## 60S ribosomal protein L14 (XP_017276445.1), Kryptolebias marmoratus

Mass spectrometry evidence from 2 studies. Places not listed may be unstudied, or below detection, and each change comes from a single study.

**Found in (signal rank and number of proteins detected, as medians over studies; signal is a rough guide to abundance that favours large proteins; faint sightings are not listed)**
liver; #190 of 800 (1 study)
gonad; #160 of 370 (1 study)
forebrain; #550 of 1200 (1 study)